**Os04g0679400 protein (Os04g0679400) in Oryza sativa**

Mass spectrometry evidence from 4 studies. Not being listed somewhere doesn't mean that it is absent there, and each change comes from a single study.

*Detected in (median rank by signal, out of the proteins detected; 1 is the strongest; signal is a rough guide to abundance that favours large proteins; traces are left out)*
* shoot (Oryza sativa with Rhizoctonia solani)  #300 of 4300 (1 study)
* shoot  #370 of 4300 (1 study)
* seedling  #650 of 4200 (1 study)
* leaf  #4600 of 8200 (2 studies, 3400 to 5800)

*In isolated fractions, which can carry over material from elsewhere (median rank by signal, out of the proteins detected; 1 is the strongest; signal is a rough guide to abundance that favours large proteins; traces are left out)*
* shoot, extracellular vesicles (Oryza sativa with Rhizoctonia solani)  #330 of 3300 (1 study)
* shoot, extracellular vesicles  #470 of 3900 (1 study)